# Nep7 (Neprilysin 7) in Drosophila melanogaster

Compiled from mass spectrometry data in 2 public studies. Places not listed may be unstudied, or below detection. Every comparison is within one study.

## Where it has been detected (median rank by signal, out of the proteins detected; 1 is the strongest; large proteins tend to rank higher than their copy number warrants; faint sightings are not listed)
larva	rank 2600 of 5100 (2 studies, 2500 to 2700)
prepupa	rank 4300 of 6900 (1 study)

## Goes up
Lsp2 knockdown vs control, in Drosophila melanogaster prepupae: 1.7-fold (n=6)